**C18B2.5 – G domain-containing protein, Caenorhabditis elegans**

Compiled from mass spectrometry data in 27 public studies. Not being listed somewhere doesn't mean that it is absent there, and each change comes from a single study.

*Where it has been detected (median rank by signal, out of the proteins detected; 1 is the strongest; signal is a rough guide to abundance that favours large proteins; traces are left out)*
intestine	rank 140 of 2100 (1 study)
adult worm	rank 170 of 2100 (1 study)
whole organism	rank 600 of 4100 (6 studies, 520 to 1300)
L4 larva	rank 380 of 1700 (1 study)
whole animal	rank 660 of 4700 (4 studies, 420 to 880)
whole body	rank 690 of 4900 (6 studies, 330 to 1600)
young adult	rank 710 of 3000 (4 studies, 370 to 1000)
whole worm	rank 760 of 1400 (1 study)
larva	rank 1300 of 3300 (1 study)
dauer larva	rank 1700 of 3100 (1 study)

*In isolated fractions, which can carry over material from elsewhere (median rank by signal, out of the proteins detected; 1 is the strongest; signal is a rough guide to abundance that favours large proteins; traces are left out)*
whole animal, insoluble fraction	rank 850 of 3900 (1 study)
whole-animal lysate, insoluble fraction	rank 800 of 2700 (1 study)
whole animal, polysomes	rank 850 of 2900 (1 study)

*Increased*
whole 4-day-old adult Caenorhabditis elegans EG1285 unc-47p::GFP GABAergic reporter worms | 200 µg/mL silica nanoparticles vs water mock control | 1.5× (n=6)

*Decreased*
single whole adult Caenorhabditis elegans worms | adult day 10 vs adult day 1 | 2.5× (n=10)
single whole adult Caenorhabditis elegans worms | adult day 10 vs adult day 5 | 1.7× (n=10)
polysome fraction of Caenorhabditis elegans | GCN1 mutant vs wild type, young | 2.1× (n=3)
insoluble fraction of lysate from non-synchronized hsp-17 deletion Caenorhabditis elegans heated at 37 °C | added Hsp16.2 vs no added chaperone | 2.6× (n=4)
whole adult C. elegans worms | day 15 vs day 1 of adulthood, wild type | 2.3× (n=4)
whole adult Caenorhabditis elegans worms fed E. coli HT115 | tif-1A RNAi vs control RNAi at adult day 12 | 1.6× (n=5)

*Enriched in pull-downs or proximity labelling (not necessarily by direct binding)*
immunoprecipitates from wild-type Caenorhabditis elegans at day 5 of adulthood | anti-Lys48-linked polyubiquitin IP vs anti-FLAG control IP | quantified only in K48 polyUb IP (n=3)

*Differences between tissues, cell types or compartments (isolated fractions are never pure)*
Caenorhabditis elegans | gonad vs intestine, single-worm tissue | 280× lower (n=6)
Caenorhabditis elegans | gonad vs intestine, tissue pooled from five worms | 240× lower (n=4)
Caenorhabditis elegans | gonad vs intestine | quantified only in intestine (n=3)